Saccharomyces cerevisiae Topoisomerase 1-associated factor 1 (TOF1)

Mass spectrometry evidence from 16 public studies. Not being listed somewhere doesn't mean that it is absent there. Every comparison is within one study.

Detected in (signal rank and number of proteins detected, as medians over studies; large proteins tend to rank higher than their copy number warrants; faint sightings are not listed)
- cultured cells  #2200 of 3900 (10 studies, middle half 2000 to 2600)

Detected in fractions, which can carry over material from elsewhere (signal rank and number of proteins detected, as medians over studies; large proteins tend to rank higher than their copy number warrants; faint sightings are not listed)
- cultured cells, chromatin  #100 of 4600 (1 study)

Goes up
- 2 h recovery vs YPE growth, wild type [Saccharomyces cerevisiae cells]: 1.7x (n=3)

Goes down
- nitrogen limitation (C/N 50) vs carbon limitation [Saccharomyces cerevisiae chemostat cultures at dilution rate 0.2 per hour]: 1.3x (n=2)

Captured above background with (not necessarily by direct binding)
- GFP-Psf2 pull-down vs untagged control, S phase [anti-GFP pull-downs from Saccharomyces cerevisiae cells]: 15000x (n=3)
- GFP-Psf2 pull-down vs untagged control, hydroxyurea-arrested S phase [anti-GFP pull-downs from Saccharomyces cerevisiae cells]: 26000x (n=3)

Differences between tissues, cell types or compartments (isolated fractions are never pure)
- Elo3-isolated ER membranes vs whole cell lysate [Saccharomyces cerevisiae cells expressing Elo3 bait grown in SCD complete medium]: 1.8x higher (n=3)
- Rtn1-isolated ER membranes vs whole cell lysate [Saccharomyces cerevisiae cells expressing Rtn1 bait grown in SCD complete medium]: 1.7x higher (n=3)

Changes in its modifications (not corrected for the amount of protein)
- S1186 phosphorylation (P53840): nitrogen starvation vs exponential growth, wild type [Saccharomyces cerevisiae wild-type cells grown in synthetic dextrose complete medium]: 2x lower (n=6)
- S1213 phosphorylation (P53840): 8 days of starvation vs exponential growth, both untreated [Saccharomyces cerevisiae cells grown in SD medium]: 4.5x lower (n=3)
- S1213 phosphorylation (P53840): starvation vs exponential growth [Saccharomyces cerevisiae BY4741 cells]: 1.8x lower (n=2)
- S1232 phosphorylation (P53840): nitrogen starvation vs exponential growth, wild type [Saccharomyces cerevisiae wild-type cells grown in synthetic dextrose complete medium]: 3x lower (n=6)